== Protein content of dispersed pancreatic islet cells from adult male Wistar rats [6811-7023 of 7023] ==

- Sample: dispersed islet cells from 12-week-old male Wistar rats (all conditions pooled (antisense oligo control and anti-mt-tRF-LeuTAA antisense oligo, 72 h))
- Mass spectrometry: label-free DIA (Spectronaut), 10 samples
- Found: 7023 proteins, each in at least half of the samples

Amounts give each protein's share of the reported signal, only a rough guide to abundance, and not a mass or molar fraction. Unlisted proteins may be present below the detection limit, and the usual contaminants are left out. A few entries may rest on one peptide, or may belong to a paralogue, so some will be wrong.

Slc31a2 (Copper transporter): 0.61 ppm; Usp12 (Ubiquitin-specific peptidase 12): 0.61 ppm; S100a16 (S100 calcium binding protein A16 (Predicted), isoform CRA_a): 0.61 ppm; Hspb6 (Heat shock protein beta-6): 0.61 ppm; Galnt11 (Polypeptide N-acetylgalactosaminyltransferase 11): 0.61 ppm; Chd1 (DNA helicase): 0.6 ppm; Casc3 (Protein CASC3): 0.6 ppm; Tmem50b (Transmembrane protein 50B): 0.6 ppm; Rwdd2b (RWD domain-containing protein): 0.6 ppm; Cd74 (H-2 class II histocompatibility antigen gamma chain): 0.6 ppm; Dcaf6 (DDB1 and CUL4-associated factor 6): 0.6 ppm; Rpp25l (Ribonuclease P/MRP subunit p25-like): 0.59 ppm; Chd1l (Chromodomain helicase DNA-binding protein 1-like): 0.59 ppm; Rbm4b (RNA-binding protein 4B): 0.59 ppm; St14 (Suppressor of tumorigenicity 14 protein homolog): 0.59 ppm; Elf1 (E74-like ETS transcription factor 1): 0.58 ppm; Tead1 (TEA domain transcription factor 1): 0.58 ppm; Bbs9 (Bardet-Biedl syndrome 9): 0.58 ppm.
Fam92a (Family with sequence similarity 92 member A): 0.58 ppm; Zfp512b (Uridine kinase-like 1 (Predicted)): 0.58 ppm; Ap5s1 (Adaptor-related protein complex 5 subunit sigma 1): 0.57 ppm; Rpl10l (Ribosomal protein L10-like): 0.57 ppm; Zmat3 (Zinc finger matrin-type protein 3): 0.57 ppm; Flvcr1 (FLVCR heme transporter 1): 0.57 ppm; Xirp1 (Xin actin-binding repeat-containing 1): 0.57 ppm; Dpp6 (A-type potassium channel modulatory protein DPP6): 0.57 ppm; Kctd15 (Kctd15 protein): 0.57 ppm; Dhcr24 (Delta(24)-sterol reductase): 0.57 ppm; Phf6 (PHD finger protein 6): 0.57 ppm; Gcnt3 (Beta-1,3-galactosyl-O-glycosyl-glycoprotein beta-1,6-N-acetylglucosaminyltransferase 3): 0.57 ppm; Pdlim3 (PDZ and LIM domain protein 3): 0.56 ppm; Pla2g4a (Cytosolic phospholipase A2): 0.56 ppm; Dpm2 (Dolichol phosphate-mannose biosynthesis regulatory protein): 0.56 ppm; Rnf115 (Ring finger protein 115): 0.56 ppm; Rbms2 (RNA-binding motif, single stranded-interacting protein 2): 0.56 ppm; Ccnd1 (G1/S-specific cyclin-D1): 0.56 ppm.
Zfp786: 0.55 ppm; Pomgnt1 (Protein O-linked-mannose beta-1,2-N-acetylglucosaminyltransferase 1): 0.54 ppm; Pgk2 (Phosphoglycerate kinase): 0.54 ppm; Ttc28 (Tetratricopeptide repeat domain 28): 0.54 ppm; Gpatch1 (G patch domain containing 1 (Predicted), isoform CRA_a): 0.54 ppm; Med26 (Cofactor required for Sp1 transcriptional activation subunit 7): 0.54 ppm; Prkab2 (5'-AMP-activated protein kinase subunit beta-2): 0.54 ppm; Kansl3 (KAT8 regulatory NSL complex subunit 3): 0.54 ppm; Mfsd8 (Major facilitator superfamily domain-containing 8): 0.53 ppm; Krcc1 (Lysine-rich coiled-coil protein 1): 0.53 ppm; Eef1akmt4 (EEF1A lysine methyltransferase 4): 0.53 ppm; Arhgap36 (Rho GTPase-activating protein 36): 0.53 ppm; Ace (Angiotensin-converting enzyme): 0.53 ppm; Sdhc (Succinate dehydrogenase cytochrome b560 subunit, mitochondrial): 0.52 ppm; Ngrn (Neugrin): 0.52 ppm; March6 (Membrane-associated ring-CH-type finger 6): 0.52 ppm; Cpne8 (Copine 8): 0.52 ppm; Bmp3 (Bone morphogenetic protein 3): 0.52 ppm.
Tmem234 (RCG30879, isoform CRA_b): 0.52 ppm; St7 (Suppressor of tumorigenicity 7 protein): 0.52 ppm; Mrm2 (Mitochondrial rRNA methyltransferase 2): 0.51 ppm; Acer3 (Alkaline ceramidase): 0.51 ppm; Kcnb2 (Potassium voltage-gated channel subfamily B member 2): 0.51 ppm; Actg1 (Actin, cytoplasmic 2): 0.51 ppm; Ggta1 (N-acetyllactosaminide alpha-1,3-galactosyltransferase): 0.5 ppm; Ercc5 (ERCC excision repair 5, endonuclease): 0.5 ppm; Supt3h (SPT3 homolog, SAGA and STAGA complex component): 0.5 ppm; Zmym4 (Zinc finger MYM-type-containing 4): 0.5 ppm; R3hdm4 (LOC362840 (Predicted), isoform CRA_c): 0.5 ppm; Xkr7 (XK-related protein 7): 0.5 ppm; Ngfg (Kallikrein-1): 0.5 ppm; Gemin2 (Gem-associated protein 2): 0.49 ppm; Mgll (Monoglyceride lipase): 0.49 ppm; Kcnj5 (G protein-activated inward rectifier potassium channel 4): 0.49 ppm; Wnk4 (Serine/threonine-protein kinase WNK4): 0.49 ppm; Lrch2 (Leucine-rich repeats and calponin homology domain-containing 2): 0.49 ppm.
Lrsam1 (Leucine-rich repeat and sterile alpha motif-containing 1): 0.49 ppm; Cox11 (Cytochrome c oxidase copper chaperone COX11): 0.49 ppm; Hps4 (HPS4, biogenesis of lysosomal organelles complex 3 subunit 2): 0.49 ppm; Ankrd12 (Ankyrin repeat domain 12): 0.48 ppm; Smim11a (LOC100174909 protein): 0.48 ppm; Itih1 (Inter-alpha trypsin inhibitor, heavy chain 1): 0.48 ppm; Rnpc3 (RNA-binding region-containing protein 3): 0.48 ppm; Cpeb3 (Cytoplasmic polyadenylation element-binding protein 3): 0.48 ppm; Yaf2 (YY1-associated factor 2): 0.48 ppm; Ints11 (Integrator complex subunit 11): 0.48 ppm; Slc31a1 (High affinity copper uptake protein 1): 0.47 ppm; Ago3 (Protein argonaute-3): 0.47 ppm; Fbxw5 (F-box/WD repeat-containing protein 5): 0.47 ppm; Tprn (Taperin): 0.47 ppm; Phf8 (PHD finger protein 8): 0.47 ppm; Cdc42ep3 (CDC42 effector protein (Rho GTPase binding) 3 (Predicted), isoform CRA_a): 0.47 ppm; Nxt1 (NTF2-related export protein 1 (Predicted), isoform CRA_a): 0.47 ppm; Ankrd27 (Ankyrin repeat domain 27): 0.47 ppm.
Tm4sf4 (Transmembrane 4 L6 family member 4): 0.47 ppm; Llgl1 (Lethal(2) giant larvae protein homolog 1): 0.46 ppm; Tnks (Poly [ADP-ribose] polymerase): 0.46 ppm; Kdm6a (Lysine demethylase 6A): 0.46 ppm; Tmem179 (Transmembrane protein 179): 0.46 ppm; Sestd1 (SEC14 and spectrin domain-containing 1): 0.46 ppm; Actr8 (Actin-related protein 8): 0.45 ppm; LOC100911295 (High-mobility group nucleosome binding domain 1): 0.45 ppm; Slc29a3 (Equilibrative nucleoside transporter 3): 0.45 ppm; Ephb2 (Receptor protein-tyrosine kinase): 0.45 ppm; Mustn1 (Musculoskeletal embryonic nuclear protein 1): 0.45 ppm; Sh3d19 (SH3 domain-containing 19): 0.45 ppm; Tab3 (TGF-beta-activated kinase 1 (MAP3K7)-binding protein 3): 0.45 ppm; Prmt7 (Protein arginine N-methyltransferase 7): 0.44 ppm; Rexo4 (RNA exonuclease 4): 0.44 ppm; Scn3a (Sodium channel protein type 3 subunit alpha): 0.44 ppm; Msr1 (Macrophage scavenger receptor 1): 0.44 ppm; Kctd18 (Potassium channel tetramerization domain-containing 18): 0.44 ppm.
Adamts4 (A disintegrin and metalloproteinase with thrombospondin motifs 4): 0.44 ppm; Cd40 (B-cell surface antigen CD40): 0.43 ppm; Ino80 (Chromatin-remodeling ATPase INO80): 0.43 ppm; Nfkbib (NF-kappa-B inhibitor beta): 0.43 ppm; Ankrd13c (Ankyrin repeat domain 13C): 0.42 ppm; Sp1 (Transcription factor Sp1): 0.42 ppm; Prxl2c (Peroxiredoxin-like 2C): 0.42 ppm; Adat3 (Probable inactive tRNA-specific adenosine deaminase-like protein 3): 0.42 ppm; RT1-DMb (Class II histocompatibility antigen, M beta 1 chain): 0.42 ppm; Zbtb2 (Zinc finger and BTB domain containing 2 (Predicted)): 0.42 ppm; Pkib (cAMP-dependent protein kinase inhibitor): 0.42 ppm; Ext1 (Exostosin-1): 0.42 ppm; Rbm15b (RNA-binding motif protein 15B): 0.41 ppm; Lims2 (LIM and senescent cell antigen-like-containing domain protein): 0.41 ppm; Nfatc2 (Nuclear factor of activated T-cells, cytoplasmic, calcineurin-dependent 2 (Predicted), isoform CRA_b): 0.41 ppm; Ttc21b (Tetratricopeptide repeat domain 21B): 0.41 ppm; Keap1 (Kelch-like ECH-associated protein 1): 0.41 ppm; Spsb2 (SPRY domain-containing SOCS box protein 2): 0.4 ppm.
S100a8 (Protein S100-A8): 0.4 ppm; Nol4 (Nucleolar protein 4): 0.4 ppm; Neb (Nebulin): 0.4 ppm; Zfp958 (Arg3.1/Arc mRNA-binding zinc finger protein): 0.4 ppm; Padi2 (Protein-arginine deiminase type-2): 0.4 ppm; Mllt1 (MLLT1, super elongation complex subunit): 0.39 ppm; Abhd2 (Abhydrolase domain-containing 2, acylglycerol lipase): 0.39 ppm; Nedd1 (NEDD1 gamma-tubulin ring complex targeting factor): 0.39 ppm; Gemin4 (Gem (nuclear organelle)-associated protein 4): 0.39 ppm; Ogt (UDP-N-acetylglucosamine--peptide N-acetylglucosaminyltransferase 110 kDa subunit): 0.39 ppm; Kmt2b ([Histone H3]-lysine(4) N-trimethyltransferase): 0.38 ppm; Rabepk (Rab9 effector protein with kelch motifs): 0.38 ppm; Polr3h (Polr3h protein): 0.38 ppm; Fstl1 (Follistatin-related protein 1): 0.38 ppm; Ell2 (Elongation factor for RNA polymerase II 2): 0.38 ppm; Apoa5 (Apolipoprotein A-V): 0.38 ppm; Stard4 (StAR-related lipid transfer (START) domain containing 4 (Predicted)): 0.38 ppm; Rasa2 (Ras GTPase-activating protein 2): 0.38 ppm.
Marf1 (Meiosis regulator and mRNA stability factor 1): 0.37 ppm; Jak1 (Tyrosine-protein kinase): 0.37 ppm; Prr15l (Proline-rich 15-like): 0.37 ppm; Slc16a12 (Monocarboxylate transporter 12): 0.36 ppm; Tmem39b (Transmembrane protein 39B): 0.36 ppm; Unc79 (Unc-79 homolog, NALCN channel complex subunit): 0.36 ppm; Dhx57 (DExH-box helicase 57): 0.35 ppm; Tmem176b (Transmembrane protein 176B): 0.35 ppm; Maz (MYC-associated zinc finger protein): 0.35 ppm; Mrtfa (Myocardin-related transcription factor A): 0.35 ppm; Fmnl2 (Formin-like 2): 0.35 ppm; Kif16b (Kinesin family member 16B): 0.35 ppm; Ormdl3 (ORM1-like protein 3): 0.35 ppm; Olr1 (Oxidized low-density lipoprotein receptor 1): 0.34 ppm; Svbp (Small vasohibin-binding protein): 0.34 ppm; Arap2 (ArfGAP with RhoGAP domain, ankyrin repeat and PH domain 2): 0.34 ppm; Elof1 (Transcription elongation factor 1 homolog): 0.34 ppm; RGD1562747 (Similar to RIKEN cDNA 1110012L19): 0.34 ppm.
Sgms2 (Phosphatidylcholine:ceramide cholinephosphotransferase 2): 0.34 ppm; Mbp (Myelin basic protein): 0.33 ppm; Cadps2 (Calcium-dependent secretion activator 2): 0.33 ppm; Rreb1 (Ras-responsive element-binding protein 1): 0.33 ppm; Camk1d (Calcium/calmodulin-dependent protein kinase ID): 0.33 ppm; Slc25a16 (Solute carrier family 25 member 16): 0.33 ppm; Szt2 (SZT2 subunit of KICSTOR complex): 0.33 ppm; Srebf2 (Sterol regulatory element-binding protein 2): 0.33 ppm; Cth (Cystathionine gamma-lyase): 0.32 ppm; Med25 (Mediator complex subunit 25): 0.32 ppm; Gng8 (Guanine nucleotide-binding protein G(I)/G(S)/G(O) subunit gamma-8): 0.32 ppm; Frmd5 (FERM domain-containing 5): 0.32 ppm; Pno1 (RNA-binding protein PNO1): 0.31 ppm; Aqp1 (Aquaporin-1): 0.31 ppm; Amn1 (Protein AMN1 homolog): 0.31 ppm; Tsc22d2 (Similar to TSC22 domain family protein 2 (TSC22-related-inducible leucine zipper protein 4)): 0.3 ppm; Kat8 (Histone acetyltransferase KAT8): 0.3 ppm; Znhit1 (Zinc finger, HIT-type-containing 1): 0.3 ppm.
Pbx2 (PBX homeobox 2): 0.3 ppm; Smim1 (RCG31049, isoform CRA_a): 0.3 ppm; Sftpd (Pulmonary surfactant-associated protein D): 0.3 ppm; Nebl (Nebulette): 0.29 ppm; Fbln2 (Fibulin 2): 0.29 ppm; Zfand2b (AN1-type zinc finger protein 2B): 0.29 ppm; Fbh1 (DNA helicase): 0.29 ppm; Bhlhb3 (Class E basic helix-loop-helix protein 41): 0.29 ppm; Tshz1 (Teashirt zinc finger homeobox 1): 0.28 ppm; Agtrap (Type-1 angiotensin II receptor-associated protein): 0.27 ppm; P4ha2 (Procollagen-proline 4-dioxygenase): 0.27 ppm; Tdp1 (Tyrosyl-DNA phosphodiesterase 1): 0.27 ppm; Pknox1 (PBX/knotted 1 homeobox 1): 0.27 ppm; Gabpb2 (GA-binding protein transcription factor subunit beta 2): 0.27 ppm; Snx16 (Sorting nexin-16): 0.26 ppm; Klhl26 (Kelch-like 26 (Drosophila) (Predicted), isoform CRA_d): 0.25 ppm; Nop9 (NOP9 nucleolar protein): 0.25 ppm; Cnep1r1 (Nuclear envelope phosphatase-regulatory subunit 1): 0.25 ppm.
Cyp2s1 (Cytochrome P450, family 2, subfamily s, polypeptide 1): 0.24 ppm; Phlpp1 (PH domain leucine-rich repeat protein phosphatase 1): 0.24 ppm; Dpysl4 (Dihydropyrimidinase-related protein 4): 0.24 ppm; Sipa1l2 (Signal-induced proliferation-associated 1-like protein 2): 0.23 ppm; Zkscan3 (Zinc finger protein 307, isoform CRA_b): 0.23 ppm; Plppr4 (Phospholipid phosphatase-related protein type 4): 0.22 ppm; Homer3 (Homer protein homolog 3): 0.22 ppm; Nupl2 (Nucleoporin-like 2): 0.21 ppm; Setx (Senataxin): 0.21 ppm; Ppp4r4 (Protein phosphatase 4, regulatory subunit 4): 0.2 ppm; Osbpl7 (Oxysterol-binding protein): 0.19 ppm; Sh3rf1 (E3 ubiquitin-protein ligase SH3RF1): 0.19 ppm; Cript (Cysteine-rich PDZ-binding protein): 0.19 ppm; Zfp346 (Zinc finger protein 346): 0.18 ppm; Wasf1 (Actin-binding protein WASF1): 0.16 ppm.